# DDRGK1 DDRGK domain-containing protein 1, Sus scrofa [A0A287BDR8]

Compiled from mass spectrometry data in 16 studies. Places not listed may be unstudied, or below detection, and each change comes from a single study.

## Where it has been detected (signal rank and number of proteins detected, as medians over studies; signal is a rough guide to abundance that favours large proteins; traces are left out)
- pancreatic ductal organoids	rank 1200 of 8300 (1 study)
- pancreas	rank 1200 of 6500 (2 studies, 790 to 1700)
- endometrium	rank 1100 of 5100 (1 study)
- liver	rank 1400 of 5600 (1 study)
- stomach fundus	rank 1000 of 2400 (1 study)
- vocal fold	rank 860 of 1600 (1 study)
- pituitary gland	rank 1800 of 6400 (1 study)
- lung	rank 1600 of 4600 (1 study)
- jejunum	rank 1500 of 3500 (1 study)
- cecum	rank 1500 of 3500 (1 study)
- duodenum	rank 1600 of 3500 (1 study)
- ileum	rank 1700 of 3300 (1 study)
- kidney	rank 1900 of 3300 (1 study)
- anterior pituitary cells	rank 2700 of 6400 (1 study)
- left ventricle	rank 2600 of 5000 (1 study)
- granulosa cells	rank 2100 of 3100 (1 study)
- right ventricle	rank 2700 of 5000 (1 study)
- left atrium	rank 2800 of 5200 (1 study)
- right atrium	rank 2900 of 5200 (1 study)
- lung	rank 3200 of 6100 (1 study)
- longissimus dorsi muscle	rank 3100 of 5100 (1 study)
- caudate nucleus	rank 3400 of 5100 (1 study)